**EIF3J (Eukaryotic translation initiation factor 3 subunit J) in Canis lupus [A0A5F4BYK0]**

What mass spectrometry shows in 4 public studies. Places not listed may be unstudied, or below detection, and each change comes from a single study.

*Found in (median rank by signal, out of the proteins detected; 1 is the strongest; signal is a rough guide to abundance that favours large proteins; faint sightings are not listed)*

endothelial colony-forming cells | #1000 of 7200 (1 study)
MDCK cells (Canis lupus familiaris with Influenza A virus) | #920 of 1300 (1 study)

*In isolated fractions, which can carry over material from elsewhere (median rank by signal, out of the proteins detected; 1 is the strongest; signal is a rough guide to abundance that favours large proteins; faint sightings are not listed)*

jejunum, mucus | #930 of 3500 (1 study)

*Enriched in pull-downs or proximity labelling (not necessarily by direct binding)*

Pals1-APEX2-EGFP with H2O2 (0 min) vs no-peroxide control [streptavidin pull-downs of APEX2 proximity-labelled proteins from MDCK-II cells]: quantified only in Pals1 0 min (n=3)